# PA14_18850 (Putative lyase), Pseudomonas aeruginosa

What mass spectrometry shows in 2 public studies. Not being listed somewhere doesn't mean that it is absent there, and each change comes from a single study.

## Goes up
- nutrient-replete growth vs 48 h nitrogen starvation, in Pseudomonas aeruginosa UCBPP-PA14 cells in MOPS minimal medium: 9.4x (n=4)

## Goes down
- SsoPox W263I lactonase vs inactive SsoPox 5A8, in Pseudomonas aeruginosa PA14 cultures: 20x (n=4)
- GcL lactonase vs inactive SsoPox 5A8, in Pseudomonas aeruginosa PA14 cultures: 45x (n=4)
- SsoPox W263I plus GcL lactonases vs inactive SsoPox 5A8, in Pseudomonas aeruginosa PA14 cultures: 22x (n=4)